## TG 18:1_44:12

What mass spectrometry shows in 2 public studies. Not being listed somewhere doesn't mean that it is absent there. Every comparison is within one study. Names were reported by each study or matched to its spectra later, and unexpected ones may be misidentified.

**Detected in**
  liver (Mus musculus)	1 study
  liver tumor (Mus musculus)	1 study

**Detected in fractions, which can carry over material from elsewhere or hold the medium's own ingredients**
  SH-SY5Y cells, endolysosomes (Homo sapiens)	1 study

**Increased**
  liver of adult male C57BL/6N mice; high fat diet vs control diet, both PBS injected: 6.9-fold (n=4)